Title: Sus scrofa GAK Cyclin G associated kinase

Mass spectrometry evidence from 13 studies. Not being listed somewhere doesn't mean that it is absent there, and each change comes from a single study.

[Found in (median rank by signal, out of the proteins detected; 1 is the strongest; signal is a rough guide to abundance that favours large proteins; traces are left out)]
stomach fundus  #660 of 2400 (1 study)
pancreas  #1500 of 6500 (2 studies, 290 to 2700)
pancreatic ductal organoids  #1800 of 8300 (1 study)
ileum  #1200 of 3300 (1 study)
endometrium  #1600 of 5100 (1 study)
cecum  #1400 of 3500 (1 study)
proximal colon  #1400 of 3500 (1 study)
liver  #1800 of 5600 (1 study)
stomach pylorus  #1400 of 3000 (1 study)
cerebral cortex  #1800 of 4600 (1 study)
jejunum  #1600 of 3500 (1 study)
duodenum  #1700 of 3500 (1 study)
caudate nucleus  #2200 of 5100 (1 study)
kidney  #1800 of 3300 (1 study)
lung  #2200 of 4600 (1 study)
lung  #2600 of 6100 (1 study)
anterior pituitary cells  #2800 of 6400 (1 study)
peripheral blood mononuclear cells  #1900 of 2800 (1 study)
lung lower lobe  #2100 of 3200 (1 study)